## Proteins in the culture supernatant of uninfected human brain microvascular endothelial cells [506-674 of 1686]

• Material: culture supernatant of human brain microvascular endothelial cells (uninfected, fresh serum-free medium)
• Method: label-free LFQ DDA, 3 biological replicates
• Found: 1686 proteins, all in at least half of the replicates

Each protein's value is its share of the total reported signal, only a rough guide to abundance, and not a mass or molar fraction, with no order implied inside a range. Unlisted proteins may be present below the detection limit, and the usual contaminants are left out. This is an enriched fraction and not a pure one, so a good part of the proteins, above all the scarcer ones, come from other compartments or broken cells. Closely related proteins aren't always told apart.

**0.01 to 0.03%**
{"Gene": "ABCE1", "Description": "ATP-binding cassette sub-family E member 1", "Annotated in": "cytoplasm and mitochondrion"}
{"Gene": "ABRACL", "Description": "Costars family protein ABRACL", "Annotated in": ""}
{"Gene": "ACOT7", "Description": "Cytosolic acyl coenzyme A thioester hydrolase", "Annotated in": "cytoplasm and cytosol"}
{"Gene": "ACTL6A", "Description": "Actin-like protein 6A", "Annotated in": "nucleus"}
{"Gene": "ACTR1A", "Description": "Alpha-centractin", "Annotated in": "cytoplasm and cytoskeleton"}
{"Gene": "ADK", "Description": "Adenosine kinase", "Annotated in": "nucleus and cytoplasm"}
{"Gene": "AK1", "Description": "Adenylate kinase isoenzyme 1", "Annotated in": "cytoplasm"}
{"Gene": "ALDH7A1", "Description": "Alpha-aminoadipic semialdehyde dehydrogenase", "Annotated in": "cytoplasm and cytosol"}
{"Gene": "ANP32B", "Description": "Acidic leucine-rich nuclear phosphoprotein 32 family member B", "Annotated in": "nucleus and cytoplasm"}
{"Gene": "ARCN1", "Description": "Coatomer subunit delta", "Annotated in": "cytoplasm and Golgi"}
{"Gene": "ARHGAP1", "Description": "Rho GTPase-activating protein 1", "Annotated in": "cytoplasm"}
{"Gene": "ARPC5", "Description": "Actin-related protein 2/3 complex subunit 5", "Annotated in": "cytoplasm and cytoskeleton"}
{"Gene": "ATP6V1A", "Description": "V-type proton ATPase catalytic subunit A", "Annotated in": "cytoplasm and cytosol"}
{"Gene": "AXL", "Description": "Tyrosine-protein kinase receptor UFO", "Annotated in": "cell membrane"}
{"Gene": "BTF3", "Description": "Transcription factor BTF3", "Annotated in": "cytoplasm and nucleus"}
{"Gene": "BTF3L4", "Description": "Transcription factor BTF3 homolog 4", "Annotated in": ""}
{"Gene": "CAPN1", "Description": "Calpain-1 catalytic subunit", "Annotated in": "cytoplasm and cell membrane"}
{"Gene": "CAPNS1", "Description": "Calpain small subunit 1", "Annotated in": "cytoplasm and cell membrane"}
{"Gene": "CAPZA2", "Description": "F-actin-capping protein subunit alpha-2", "Annotated in": ""}
{"Gene": "CARS1", "Description": "Cysteine--tRNA ligase, cytoplasmic", "Annotated in": "cytoplasm"}
{"Gene": "CAV1", "Description": "Caveolin-1", "Annotated in": "Golgi and cell membrane"}
{"Gene": "CAVIN1", "Description": "Caveolae-associated protein 1", "Annotated in": "membrane and caveola"}
{"Gene": "CBR1", "Description": "Carbonyl reductase [NADPH] 1", "Annotated in": "cytoplasm"}
{"Gene": "CD109", "Description": "CD109 antigen", "Annotated in": "cell membrane"}
{"Gene": "CDC42", "Description": "Cell division control protein 42 homolog", "Annotated in": "cell membrane and cytoplasm"}
{"Gene": "CDV3", "Description": "Protein CDV3 homolog", "Annotated in": "cytoplasm"}
{"Gene": "CFH", "Description": "Complement factor H", "Annotated in": "secreted"}
{"Gene": "CFL2", "Description": "Cofilin-2", "Annotated in": "nucleus and cytoplasm"}
{"Gene": "CHMP1A", "Description": "Charged multivesicular body protein 1a", "Annotated in": "cytoplasm and endosome membrane"}
{"Gene": "CHMP4B", "Description": "Charged multivesicular body protein 4b", "Annotated in": "cytoplasm and cytosol"}
{"Gene": "CIAPIN1", "Description": "Anamorsin", "Annotated in": "cytoplasm and nucleus"}
{"Gene": "CLTB", "Description": "Clathrin light chain B", "Annotated in": "cytoplasmic vesicle membrane and membrane"}
{"Gene": "CMBL", "Description": "Carboxymethylenebutenolidase homolog", "Annotated in": "cytoplasm and cytosol"}
{"Gene": "CNN2", "Description": "Calponin-2", "Annotated in": ""}
{"Gene": "CNPY2", "Description": "Protein canopy homolog 2", "Annotated in": "endoplasmic reticulum"}
{"Gene": "COL18A1", "Description": "Collagen alpha-1(XVIII) chain", "Annotated in": "secreted and extracellular space"}
{"Gene": "COPB2", "Description": "Coatomer subunit beta'", "Annotated in": "cytoplasm and cytosol"}
{"Gene": "COPS4", "Description": "COP9 signalosome complex subunit 4", "Annotated in": "cytoplasm and nucleus"}
{"Gene": "CROCC", "Description": "Rootletin", "Annotated in": "cytoplasm and cytoskeleton"}
{"Gene": "CSRP1", "Description": "Cysteine and glycine-rich protein 1", "Annotated in": "nucleus"}
{"Gene": "CTSZ", "Description": "Cathepsin Z", "Annotated in": "lysosome"}
{"Gene": "DBNL", "Description": "Drebrin-like protein", "Annotated in": "cytoplasm and cytoskeleton"}
{"Gene": "DDAH2", "Description": "Putative hydrolase DDAH2", "Annotated in": "cytoplasm and mitochondrion"}
{"Gene": "DHX9", "Description": "ATP-dependent RNA helicase A", "Annotated in": "nucleus and nucleoplasm"}
{"Gene": "DLD", "Description": "Dihydrolipoyl dehydrogenase, mitochondrial", "Annotated in": "mitochondrion and nucleus"}
{"Gene": "DNAJA2", "Description": "DnaJ homolog subfamily A member 2", "Annotated in": "membrane"}
{"Gene": "DTYMK", "Description": "Thymidylate kinase", "Annotated in": ""}
{"Gene": "DYNC1I2", "Description": "Cytoplasmic dynein 1 intermediate chain 2", "Annotated in": "cytoplasm and cytoskeleton"}
{"Gene": "DYNLL1", "Description": "Dynein light chain 1, cytoplasmic", "Annotated in": "cytoplasm and cytoskeleton"}
{"Gene": "ECH1", "Description": "Delta(3,5)-Delta(2,4)-dienoyl-CoA isomerase, mitochondrial", "Annotated in": "mitochondrion and peroxisome"}
{"Gene": "EFHD2", "Description": "EF-hand domain-containing protein D2", "Annotated in": "membrane raft"}
{"Gene": "EHD1", "Description": "EH domain-containing protein 1", "Annotated in": "recycling endosome membrane and early endosome membrane"}
{"Gene": "EIF3G", "Description": "Eukaryotic translation initiation factor 3 subunit G", "Annotated in": "cytoplasm and nucleus"}
{"Gene": "EIF3I", "Description": "Eukaryotic translation initiation factor 3 subunit I", "Annotated in": "cytoplasm"}
{"Gene": "EIF4A2", "Description": "Eukaryotic initiation factor 4A-II", "Annotated in": ""}
{"Gene": "EIF4A3", "Description": "Eukaryotic initiation factor 4A-III", "Annotated in": "nucleus and cytoplasm"}
{"Gene": "EIF5", "Description": "Eukaryotic translation initiation factor 5", "Annotated in": "cytoplasm"}
{"Gene": "ELOC", "Description": "Elongin-C", "Annotated in": "nucleus"}
{"Gene": "EML4", "Description": "Echinoderm microtubule-associated protein-like 4", "Annotated in": "cytoplasm and cytoskeleton"}
{"Gene": "ENAH", "Description": "Protein enabled homolog", "Annotated in": "cytoplasm and cytoskeleton"}
{"Gene": "ENO2", "Description": "Gamma-enolase", "Annotated in": "cytoplasm and cell membrane"}
{"Gene": "ENSA", "Description": "Alpha-endosulfine", "Annotated in": "cytoplasm"}
{"Gene": "ERP29", "Description": "Endoplasmic reticulum resident protein 29", "Annotated in": "endoplasmic reticulum and melanosome"}
{"Gene": "ERP44", "Description": "Endoplasmic reticulum resident protein 44", "Annotated in": "endoplasmic reticulum"}
{"Gene": "ETF1", "Description": "Eukaryotic peptide chain release factor subunit 1", "Annotated in": "cytoplasm"}
{"Gene": "EWSR1", "Description": "RNA-binding protein EWS", "Annotated in": "nucleus and cytoplasm"}
{"Gene": "FBLN1", "Description": "Fibulin-1", "Annotated in": ""}
{"Gene": "FKBP10", "Description": "Peptidyl-prolyl cis-trans isomerase FKBP10", "Annotated in": "endoplasmic reticulum"}
{"Gene": "FUS", "Description": "RNA-binding protein FUS", "Annotated in": "nucleus"}
{"Gene": "GLRX3", "Description": "Glutaredoxin-3", "Annotated in": "cytoplasm and cytosol"}
{"Gene": "GMFB", "Description": "Glia maturation factor beta", "Annotated in": ""}
{"Gene": "GNB1", "Description": "Guanine nucleotide-binding protein G(I)/G(S)/G(T) subunit beta-1", "Annotated in": ""}
{"Gene": "GNPDA1", "Description": "Glucosamine-6-phosphate deaminase 1", "Annotated in": "cytoplasm"}
{"Gene": "GOLM1", "Description": "Golgi membrane protein 1", "Annotated in": "Golgi"}
{"Gene": "GRB2", "Description": "Growth factor receptor-bound protein 2", "Annotated in": "nucleus and cytoplasm"}
{"Gene": "GRHPR", "Description": "Glyoxylate reductase/hydroxypyruvate reductase", "Annotated in": ""}
{"Gene": "GRPEL1", "Description": "GrpE protein homolog 1, mitochondrial", "Annotated in": "mitochondrion"}
{"Gene": "H4C1", "Description": "Histone H4", "Annotated in": "nucleus and chromosome"}
{"Gene": "HEXB", "Description": "Beta-hexosaminidase subunit beta", "Annotated in": "lysosome and cytoplasmic vesicle"}
{"Gene": "HMGB3", "Description": "High mobility group protein B3", "Annotated in": "nucleus and chromosome"}
{"Gene": "HNRNPH3", "Description": "Heterogeneous nuclear ribonucleoprotein H3", "Annotated in": "nucleus"}
{"Gene": "HNRNPR", "Description": "Heterogeneous nuclear ribonucleoprotein R", "Annotated in": "nucleus and microsome"}
{"Gene": "HNRNPUL1", "Description": "Heterogeneous nuclear ribonucleoprotein U-like protein 1", "Annotated in": "nucleus"}
{"Gene": "HSD17B10", "Description": "3-hydroxyacyl-CoA dehydrogenase type-2", "Annotated in": "mitochondrion"}
{"Gene": "IGFBP6", "Description": "Insulin-like growth factor-binding protein 6", "Annotated in": "secreted"}
{"Gene": "ITPA", "Description": "Inosine triphosphate pyrophosphatase", "Annotated in": "cytoplasm"}
{"Gene": "KHDRBS1", "Description": "KH domain-containing, RNA-binding, signal transduction-associated protein 1", "Annotated in": "nucleus and cytoplasm"}
{"Gene": "LAMB2", "Description": "Laminin subunit beta-2", "Annotated in": "secreted and extracellular space"}
{"Gene": "LAMC1", "Description": "Laminin subunit gamma-1", "Annotated in": "secreted and extracellular space"}
{"Gene": "LANCL1", "Description": "Glutathione S-transferase LANCL1", "Annotated in": "cytoplasm and cell membrane"}
{"Gene": "LMAN2", "Description": "Vesicular integral-membrane protein VIP36", "Annotated in": "endoplasmic reticulum and Golgi"}
{"Gene": "LRRFIP1", "Description": "Leucine-rich repeat flightless-interacting protein 1", "Annotated in": "nucleus and cytoplasm"}
{"Gene": "MANF", "Description": "Mesencephalic astrocyte-derived neurotrophic factor", "Annotated in": "secreted and endoplasmic reticulum"}
{"Gene": "MAP1LC3B/MAP1LC3B2/MAP1LC3A", "Description": "Microtubule-associated protein 1 light chain 3 beta", "Annotated in": "cytoplasmic vesicle and autophagosome membrane"}
{"Gene": "MAP2K1", "Description": "Dual specificity mitogen-activated protein kinase kinase 1", "Annotated in": "cytoplasm and cytoskeleton"}
{"Gene": "MARCKS", "Description": "Myristoylated alanine-rich C-kinase substrate", "Annotated in": "cell membrane and cytoplasm"}
{"Gene": "MAT2B", "Description": "Methionine adenosyltransferase 2 subunit beta", "Annotated in": ""}
{"Gene": "MCM3", "Description": "DNA replication licensing factor MCM3", "Annotated in": "nucleus and chromosome"}
{"Gene": "MCM4", "Description": "DNA replication licensing factor MCM4", "Annotated in": "nucleus and chromosome"}
{"Gene": "MDK", "Description": "Midkine", "Annotated in": "secreted"}
{"Gene": "MTAP", "Description": "S-methyl-5'-thioadenosine phosphorylase", "Annotated in": "cytoplasm and nucleus"}
{"Gene": "MVD", "Description": "Diphosphomevalonate decarboxylase", "Annotated in": "cytoplasm"}
{"Gene": "NACA", "Description": "Nascent polypeptide-associated complex subunit alpha", "Annotated in": "cytoplasm and nucleus"}
{"Gene": "NAMPT", "Description": "Nicotinamide phosphoribosyltransferase", "Annotated in": "nucleus and cytoplasm"}
{"Gene": "NAXE", "Description": "NAD(P)H-hydrate epimerase", "Annotated in": "mitochondrion and secreted"}
{"Gene": "NLN", "Description": "Neurolysin, mitochondrial", "Annotated in": "mitochondrion and cytoplasm"}
{"Gene": "NMT1", "Description": "Glycylpeptide N-tetradecanoyltransferase 1", "Annotated in": "cytoplasm and cytosol"}
{"Gene": "PACSIN2", "Description": "Protein kinase C and casein kinase substrate in neurons protein 2", "Annotated in": "cytoplasm and cytoskeleton"}
{"Gene": "PAFAH1B2", "Description": "Platelet-activating factor acetylhydrolase IB subunit alpha2", "Annotated in": "cytoplasm"}
{"Gene": "PAK2", "Description": "Serine/threonine-protein kinase PAK 2", "Annotated in": "cytoplasm and nucleus"}
{"Gene": "PAM", "Description": "Peptidyl-glycine alpha-amidating monooxygenase", "Annotated in": "cytoplasmic vesicle and secretory vesicle membrane"}
{"Gene": "PARP1", "Description": "Poly [ADP-ribose] polymerase 1", "Annotated in": "chromosome and nucleus"}
{"Gene": "PCNP", "Description": "PEST proteolytic signal-containing nuclear protein", "Annotated in": "nucleus"}
{"Gene": "PDAP1", "Description": "28 kDa heat- and acid-stable phosphoprotein", "Annotated in": ""}
{"Gene": "PFDN1", "Description": "Prefoldin subunit 1", "Annotated in": ""}
{"Gene": "PGM2", "Description": "Phosphopentomutase", "Annotated in": "cytoplasm and cytosol"}
{"Gene": "PITPNB", "Description": "Phosphatidylinositol transfer protein beta isoform", "Annotated in": "Golgi and endoplasmic reticulum"}
{"Gene": "PLCB4", "Description": "1-phosphatidylinositol 4,5-bisphosphate phosphodiesterase beta-4", "Annotated in": "cell membrane"}
{"Gene": "PLS1", "Description": "Plastin-1", "Annotated in": "cytoplasm and cell projection"}
{"Gene": "PPME1", "Description": "Protein phosphatase methylesterase 1", "Annotated in": ""}
{"Gene": "PRPF19", "Description": "Pre-mRNA-processing factor 19", "Annotated in": "nucleus and nucleoplasm"}
{"Gene": "PSMB3", "Description": "Proteasome subunit beta type-3", "Annotated in": "cytoplasm and nucleus"}
{"Gene": "PSMC4", "Description": "26S proteasome regulatory subunit 6B", "Annotated in": "cytoplasm and nucleus"}
{"Gene": "PSMC6", "Description": "26S proteasome regulatory subunit 10B", "Annotated in": "cytoplasm and nucleus"}
{"Gene": "PSMD12", "Description": "26S proteasome non-ATPase regulatory subunit 12", "Annotated in": ""}
{"Gene": "PSMD6", "Description": "26S proteasome non-ATPase regulatory subunit 6", "Annotated in": ""}
{"Gene": "PSMD9", "Description": "26S proteasome non-ATPase regulatory subunit 9", "Annotated in": ""}
{"Gene": "PSME3", "Description": "Proteasome activator complex subunit 3", "Annotated in": "nucleus and cytoplasm"}
{"Gene": "PSMF1", "Description": "Proteasome inhibitor PI31 subunit", "Annotated in": "cytoplasm and endoplasmic reticulum"}
{"Gene": "PTK7", "Description": "Inactive tyrosine-protein kinase 7", "Annotated in": "membrane and cell junction"}
{"Gene": "PTMS", "Description": "Parathymosin", "Annotated in": ""}
{"Gene": "QARS1", "Description": "Glutamine--tRNA ligase", "Annotated in": "cytoplasm and cytosol"}
{"Gene": "RAB7A", "Description": "Ras-related protein Rab-7a", "Annotated in": "cytoplasmic vesicle and phagosome membrane"}
{"Gene": "RECQL", "Description": "ATP-dependent DNA helicase Q1", "Annotated in": "nucleus"}
{"Gene": "RNASE4", "Description": "Ribonuclease 4", "Annotated in": "secreted"}
{"Gene": "RPL11", "Description": "Large ribosomal subunit protein uL5", "Annotated in": "nucleus and nucleolus"}
{"Gene": "RPLP1", "Description": "Large ribosomal subunit protein P1", "Annotated in": ""}
{"Gene": "RPS17", "Description": "Small ribosomal subunit protein eS17", "Annotated in": "cytoplasm and nucleus"}
{"Gene": "RPS18", "Description": "Small ribosomal subunit protein uS13", "Annotated in": "cytoplasm"}
{"Gene": "RPS21", "Description": "Small ribosomal subunit protein eS21", "Annotated in": "cytoplasm and cytosol"}
{"Gene": "RTRAF", "Description": "RNA transcription, translation and transport factor protein", "Annotated in": "nucleus and cytoplasm"}
{"Gene": "S100A10", "Description": "Protein S100-A10", "Annotated in": ""}
{"Gene": "SEC13", "Description": "Protein SEC13 homolog", "Annotated in": "cytoplasmic vesicle and copii-coated vesicle membrane"}
{"Gene": "SEPTIN9", "Description": "Septin-9", "Annotated in": "cytoplasm and cytoskeleton"}
{"Gene": "SF3B1", "Description": "Splicing factor 3B subunit 1", "Annotated in": "nucleus"}
{"Gene": "SH3BGRL", "Description": "Adapter SH3BGRL", "Annotated in": "cytoplasm and cytosol"}
{"Gene": "SHMT2", "Description": "Serine hydroxymethyltransferase, mitochondrial", "Annotated in": "mitochondrion and cytoplasm"}
{"Gene": "SNRPA", "Description": "U1 small nuclear ribonucleoprotein A", "Annotated in": "nucleus"}
{"Gene": "SNRPB2", "Description": "U2 small nuclear ribonucleoprotein B''", "Annotated in": "nucleus"}
{"Gene": "SNX12", "Description": "Sorting nexin-12", "Annotated in": "membrane"}
{"Gene": "SNX9", "Description": "Sorting nexin-9", "Annotated in": "cytoplasmic vesicle membrane and cell membrane"}
{"Gene": "SRM", "Description": "Spermidine synthase", "Annotated in": ""}
{"Gene": "SUMO1", "Description": "Small ubiquitin-related modifier 1", "Annotated in": "nucleus and cytoplasm"}
{"Gene": "TFPI2", "Description": "Tissue factor pathway inhibitor 2", "Annotated in": "secreted"}
{"Gene": "TGFB1", "Description": "Transforming growth factor beta-1 proprotein", "Annotated in": "secreted and extracellular space"}
{"Gene": "TGFBI", "Description": "Transforming growth factor-beta-induced protein ig-h3", "Annotated in": "secreted and extracellular space"}
{"Gene": "TGM2", "Description": "Protein-glutamine gamma-glutamyltransferase 2", "Annotated in": "cytoplasm and cytosol"}
{"Gene": "TIPRL", "Description": "TIP41-like protein", "Annotated in": "cytoplasm"}
{"Gene": "TMPO", "Description": "Lamina-associated polypeptide 2, isoform alpha", "Annotated in": "nucleus and chromosome"}
{"Gene": "TPR", "Description": "Nucleoprotein TPR", "Annotated in": "nucleus and nuclear pore complex"}
{"Gene": "TWF2", "Description": "Twinfilin-2", "Annotated in": "cytoplasm and cytoskeleton"}
{"Gene": "UBQLN1", "Description": "Ubiquilin-1", "Annotated in": "cytoplasm and nucleus"}
{"Gene": "UFC1", "Description": "Ubiquitin-fold modifier-conjugating enzyme 1", "Annotated in": ""}
{"Gene": "UGP2", "Description": "UTP--glucose-1-phosphate uridylyltransferase", "Annotated in": "cytoplasm"}
{"Gene": "VARS1", "Description": "Valine--tRNA ligase", "Annotated in": ""}
{"Gene": "VPS29", "Description": "Vacuolar protein sorting-associated protein 29", "Annotated in": "cytoplasm and membrane"}
{"Gene": "WARS1", "Description": "Tryptophan--tRNA ligase, cytoplasmic", "Annotated in": "cytoplasm"}
{"Gene": "WDR12", "Description": "Ribosome biogenesis protein WDR12", "Annotated in": "nucleus and nucleolus"}
{"Gene": "YBX3", "Description": "Y-box-binding protein 3", "Annotated in": "cytoplasm and nucleus"}